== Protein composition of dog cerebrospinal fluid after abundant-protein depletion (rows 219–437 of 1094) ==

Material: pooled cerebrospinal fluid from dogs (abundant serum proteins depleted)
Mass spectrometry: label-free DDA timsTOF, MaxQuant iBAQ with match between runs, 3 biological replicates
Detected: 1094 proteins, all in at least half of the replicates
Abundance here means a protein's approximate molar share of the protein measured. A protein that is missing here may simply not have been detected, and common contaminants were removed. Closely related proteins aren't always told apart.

219. J9PAX5 – Ig-like domain-containing protein [0.028%]
220. C6 – Complement component C6 [0.027%]
221. UBA52 – Ubiquitin-ribosomal protein eL40 fusion protein [0.027%]
222. BCAN – Brevican [0.027%]
223. BTD – Biotinidase [0.026%]
224. CNTN2 – Contactin 2 [0.026%]
225. IGFALS – Insulin like growth factor binding protein acid labile subunit [0.026%]
226. CDH2 – Cadherin-2 [0.026%]
227. NRN1 – Neuritin 1 [0.026%]
228. RAC1 – Pancreatic ribonuclease [0.025%]
229. SHBG – Sex hormone binding globulin [0.025%]
230. CTSL – Procathepsin L [0.025%]
231. ECM1 – Uncharacterized protein [0.025%]
232. CREG1 – Cellular repressor of E1A stimulated genes 1 [0.025%]
233. J9NWJ5 – Thioredoxin [0.025%]
234. IGFBP4 – Insulin-like growth factor-binding protein 4 [0.024%]
235. OLFML3 – Olfactomedin like 3 [0.024%]
236. B4GALT1 – Beta-1,4-galactosyltransferase 1 [0.024%]
237. SERPINA4 – Serpin family A member 4 [0.024%]
238. ITIH2 – Inter-alpha-trypsin inhibitor heavy chain 2 [0.024%]
239. A0A5F4BTM1 – Ig-like domain-containing protein [0.024%]
240. A0A5F4CSD5 – Ig-like domain-containing protein [0.024%]
241. F11R – Junctional adhesion molecule 1 [0.023%]
242. INAFM2 – Uncharacterized protein [0.023%, seen in 2 of 3]
243. COL1A2 – Collagen alpha-2(I) chain [0.023%]
244. CRP – Pentaxin [0.023%, seen in 2 of 3]
245. C6H16orf89 – Chromosome 6 C16orf89 homolog [0.023%]
246. CTSS – Cathepsin S [0.023%]
247. A0A5F4CNN7 – Ig-like domain-containing protein [0.022%, seen in 2 of 3]
248. PLXDC2 – Plexin domain containing 2 [0.022%]
249. F10 – Coagulation factor X [0.022%]
250. ITIH1 – Inter-alpha-trypsin inhibitor heavy chain 1 [0.021%]
251. HSPA5 – 78 kDa glucose-regulated protein [0.021%]
252. CACNA2D1 – Calcium voltage-gated channel auxiliary subunit alpha2delta 1 [0.021%]
253. ITM2C – Integral membrane protein 2 [0.02%]
254. FGA – Fibrinogen alpha chain [0.02%]
255. SCG2 – Manserin [0.02%]
256. CTSD – Cathepsin D [0.02%]
257. A0A5F4CH63 – Ig-like domain-containing protein [0.02%]
258. PTPRZ1 – Protein-tyrosine-phosphatase [0.02%]
259. OAF – Out at first protein homolog [0.02%]
260. SELENOF – Sep15_SelM domain-containing protein [0.02%]
261. SPOCK3 – SPARC (osteonectin), cwcv and kazal like domains proteoglycan 3 [0.02%]
262. TWSG1 – Twisted gastrulation BMP signaling modulator 1 [0.02%]
263. TTC7B – Tetratricopeptide repeat domain 7B [0.019%]
264. APOC2 – Apolipoprotein C-II [0.019%]
265. CTHRC1 – Collagen triple helix repeat containing 1 [0.019%, seen in 2 of 3]
266. SPP2 – Secreted phosphoprotein 2 [0.019%]
267. ALDOC – Fructose-bisphosphate aldolase [0.019%]
268. F9 – Coagulation factor IX [0.019%]
269. PENK – Leu-enkephalin [0.019%]
270. CCN2 – Cellular communication network factor 2 [0.019%]
271. PDYN – Alpha-neoendorphin [0.019%]
272. OPCML – Opioid binding protein/cell adhesion molecule like [0.019%]
273. APLP2 – Amyloid beta precursor like protein 2 [0.019%]
274. HSPA13 – Heat shock 70 kDa protein 13 [0.018%]
275. CD86 – CD86 molecule [0.018%]
276. APM1 – Adiponectin [0.018%]
277. CTSB – Cathepsin B [0.018%]
278. A0A5F4D572 – Ig-like domain-containing protein [0.018%]
279. STAB1 – Stabilin 1 [0.017%]
280. MRC2 – Mannose receptor C type 2 [0.017%]
281. C8B – Complement component 8 subunit beta [0.017%]
282. DLA88 – DLA class I alpha chain [0.017%]
283. S100B – Protein S100 [0.017%]
284. CBLN3 – Cerebellin 3 precursor [0.017%]
285. PLA2G7 – Platelet-activating factor acetylhydrolase [0.017%]
286. IGSF8 – Immunoglobulin superfamily member 8 [0.017%]
287. LOC102155886 – Serum amyloid A protein [0.017%]
288. LMNA – Lamin A/C [0.017%]
289. CNPY2 – Saposin B-type domain-containing protein [0.016%]
290. CPN2 – Carboxypeptidase N subunit 2 [0.016%]
291. A0A5F4CLB9 – Ig-like domain-containing protein [0.016%]
292. LOC476315 – 2-phospho-D-glycerate hydro-lyase [0.016%]
293. S100A11 – Protein S100 [0.016%, seen in 2 of 3]
294. TRH – Pro-thyrotropin-releasing hormone [0.015%]
295. SPON1 – F-spondin [0.015%]
296. SLC44A2 – Solute carrier family 44 member 2 [0.015%, seen in 2 of 3]
297. CSF1 – Colony stimulating factor 1 [0.015%]
298. VSTM2A – V-set and transmembrane domain containing 2A [0.015%]
299. IGFBP6 – Insulin like growth factor binding protein 6 [0.015%]
300. IGF1 – Insulin-like growth factor 1 [0.015%]
301. RAB6A – RAB6A, member RAS oncogene family [0.015%]
302. FMOD – Fibromodulin [0.015%]
303. Q9MZD3 – Peptidyl-prolyl cis-trans isomerase [0.015%]
304. TAGLN – Transgelin [0.015%]
305. TMSB4X – Thymosin beta [0.015%]
306. F12 – Uncharacterized protein [0.015%]
307. EPHA4 – Receptor protein-tyrosine kinase [0.015%]
308. LMAN2 – Vesicular integral-membrane protein VIP36 [0.014%]
309. GFAP – Glial fibrillary acidic protein [0.014%]
310. A0A5F4DJC7 – Ig-like domain-containing protein [0.014%]
311. SERPINI1 – Serpin family I member 1 [0.014%]
312. BGN – Biglycan [0.014%]
313. SEMA7A – Semaphorin 7A [0.014%]
314. FGFR1 – Fibroblast growth factor receptor [0.014%]
315. SOD3 – Superoxide dismutase [0.014%]
316. EFNB2 – Ephrin B2 [0.014%]
317. COTL1 – Coactosin like F-actin binding protein 1 [0.013%]
318. F5 – Coagulation factor V [0.013%]
319. CNDP1 – Carnosine dipeptidase 1 [0.013%]
320. MFGE8 – Milk fat globule EGF and factor V/VIII domain containing [0.013%]
321. CFL1 – Cofilin, non-muscle isoform [0.013%]
322. SEZ6L – Seizure related 6 homolog like [0.013%]
323. CSNK1A1 – Protein kinase domain-containing protein [0.013%]
324. ST14 – ST14 transmembrane serine protease matriptase [0.013%]
325. GPLD1 – Glycosyl-phosphatidylinositol-specific phospholipase D [0.013%]
326. HGFAC – Hepatocyte growth factor activator serine proteases [0.013%]
327. APOM – Apolipoprotein M [0.013%]
328. CADM4 – Cell adhesion molecule 4 [0.013%]
329. A0A5F4DC46 – Endostatin domain-containing protein [0.013%]
330. ADIRF – Uncharacterized protein [0.012%]
331. LDHB – L-lactate dehydrogenase [0.012%]
332. CGREF1 – Uncharacterized protein [0.012%]
333. SERPINA7 – Serpin family A member 7 [0.012%]
334. CDH13 – Cadherin-13 [0.012%]
335. RNASET2 – Uncharacterized protein [0.012%]
336. C1QA – Complement C1q subcomponent subunit A [0.012%]
337. A0A5F4CHU8 – Ig-like domain-containing protein [0.012%]
338. JAML – Junction adhesion molecule like [0.011%]
339. SOD1 – Superoxide dismutase [Cu-Zn] [0.011%]
340. SPOCK1 – SPARC (osteonectin), cwcv and kazal like domains proteoglycan 1 [0.011%]
341. PRRT3 – Proline rich transmembrane protein 3 [0.011%]
342. GMFB – Glia maturation factor [0.011%]
343. CALM1 – Calmodulin 1 [0.011%]
344. PRDX2 – Peroxiredoxin 2 [0.011%]
345. TREM2 – Triggering receptor expressed on myeloid cells 2 [0.011%]
346. PARP6 – Pyruvate kinase [0.011%]
347. SEZ6 – Seizure related 6 homolog [0.011%]
348. GRIA4 – Glutamate receptor [0.011%, seen in 2 of 3]
349. YWHAZ – 14_3_3 domain-containing protein [0.01%]
350. CPB2 – Carboxypeptidase B2 [0.01%]
351. F1PKL6 – Ig-like domain-containing protein [0.01%, seen in 2 of 3]
352. DNASE2 – Deoxyribonuclease II [0.01%]
353. SDF4 – 45 kDa calcium-binding protein [0.01%]
354. FKBP1A – Peptidylprolyl isomerase [0.01%, seen in 2 of 3]
355. LAMC1 – Laminin subunit gamma 1 [0.01%]
356. CYCS – Cytochrome c [0.01%]
357. MYOC – Myocilin [0.01%]
358. CADM2 – Cell adhesion molecule 2 [0.0099%]
359. NEGR1 – Neuronal growth regulator 1 [0.0099%]
360. CCL14 – C-C motif chemokine [0.0099%]
361. C8A – Complement C8 alpha chain [0.0098%]
362. CSF1R – Receptor protein-tyrosine kinase [0.0098%]
363. TPI1 – Triosephosphate isomerase [0.0097%]
364. COL6A1 – Collagen type VI alpha 1 chain [0.0097%]
365. MAN1A1 – alpha-1,2-Mannosidase [0.0096%]
366. PI4K2A – Phosphoglycerate mutase [0.0096%]
367. MRC1 – Mannose receptor C-type 1 [0.0096%]
368. LOC102151751 – IGv domain-containing protein [0.0095%]
369. SH3BGRL3 – SH3 domain binding glutamate rich protein like 3 [0.0095%]
370. NRXN3 – Uncharacterized protein [0.0095%]
371. GDI1 – Rab GDP dissociation inhibitor alpha [0.0093%]
372. PROC – Vitamin K-dependent protein C [0.0093%]
373. PROM1 – Prominin 1 [0.0093%]
374. FABP9 – FABP domain-containing protein [0.0093%]
375. TKT – Transketolase [0.0092%]
376. PKIB – cAMP-dependent protein kinase inhibitor beta [0.0091%]
377. CRISP2 – Cysteine rich secretory protein 2 [0.009%]
378. SPOCK2 – SPARC (osteonectin), cwcv and kazal like domains proteoglycan 2 [0.009%]
379. TMEM132A – Transmembrane protein 132A [0.009%]
380. NPTX2 – Neuronal pentraxin 2 [0.0087%]
381. CCL16 – C-C motif chemokine [0.0087%]
382. RDX – Radixin [0.0086%]
383. BCHE – Carboxylic ester hydrolase [0.0086%]
384. SLC12A4 – Solute carrier family 12 member 4 [0.0086%]
385. PLOD3 – Procollagen-lysine 5-dioxygenase [0.0085%]
386. GPR37L1 – G protein-coupled receptor 37 like 1 [0.0084%, seen in 2 of 3]
387. SPINT2 – Serine peptidase inhibitor, Kunitz type 2 [0.0083%]
388. SELL – Selectin L [0.0083%, seen in 2 of 3]
389. PLXNB2 – Plexin B2 [0.0082%]
390. MEGF10 – Multiple EGF like domains 10 [0.0082%]
391. NFASC – Neurofascin [0.0082%]
392. ALDOA – Fructose-bisphosphate aldolase [0.0081%]
393. ARL3 – ADP ribosylation factor like GTPase 3 [0.0081%]
394. VCAN – Versican [0.008%]
395. F1PUV8 – Uncharacterized protein [0.0079%]
396. FABP5 – Uncharacterized protein [0.0078%]
397. ADM – Pro-adrenomedullin [0.0078%]
398. YWHAQ – 14-3-3 protein theta [0.0078%]
399. RAB1 – Ribonuclease A B1 [0.0077%]
400. H1-0 – H1.0 linker histone [0.0076%]
401. SERPINA11 – Serpin family A member 11 [0.0076%]
402. QPCT – Glutaminyl-peptide cyclotransferase [0.0075%]
403. AGRN – Agrin [0.0075%]
404. PKDCC – Protein kinase domain containing, cytoplasmic [0.0075%]
405. LOC484960 – Anaphylatoxin-like domain-containing protein [0.0073%]
406. CDH5 – Cadherin-5 [0.0073%]
407. FGL1 – Fibrinogen like 1 [0.0073%, seen in 2 of 3]
408. CD109 – CD109 molecule [0.0072%]
409. VWA1 – von Willebrand factor A domain containing 1 [0.0072%]
410. DCN – Decorin [0.0071%]
411. PRDX6 – Peroxiredoxin-6 [0.0071%]
412. TFRC – Transferrin receptor protein 1 [0.0071%]
413. SRGN – Serglycin [0.007%]
414. AMOTL2 – Angiomotin like 2 [0.007%, seen in 2 of 3]
415. AOC3 – Amine oxidase [0.0069%]
416. SSC5D – Scavenger receptor cysteine rich family member with 5 domains [0.0069%]
417. SLC16A1 – Monocarboxylate transporter 1 [0.0069%, seen in 2 of 3]
418. ENPP6 – Choline-specific glycerophosphodiester phosphodiesterase [0.0068%]
419. ATP6V1G1 – V-type proton ATPase subunit G 1 [0.0068%, seen in 2 of 3]
420. HSPG2 – Heparan sulfate proteoglycan 2 [0.0068%]
421. FTH1 – Ferritin heavy chain [0.0067%]
422. TGOLN2 – Uncharacterized protein [0.0067%]
423. CPE – Carboxypeptidase E [0.0067%]
424. BASP1 – Brain abundant membrane attached signal protein 1 [0.0067%, seen in 2 of 3]
425. RELN – Reelin [0.0066%]
426. GPR37 – G protein-coupled receptor 37 [0.0066%]
427. ITGBL1 – Integrin subunit beta like 1 [0.0066%]
428. PrP – Major prion protein [0.0065%, seen in 2 of 3]
429. LOC479922 – Alpha-amylase [0.0064%]
430. F13B – Coagulation factor XIII B chain [0.0064%]
431. TCN2 – Transcobalamin 2 [0.0064%]
432. HYAL1 – Hyaluronidase [0.0063%]
433. ADIM – Adiponectin M [0.0063%]
434. MB – Myoglobin [0.0063%, seen in 2 of 3]
435. CPQ – Carboxypeptidase Q [0.0063%]
436. LOC609365 – Uncharacterized protein [0.0063%]
437. CFP – Complement factor properdin [0.0063%]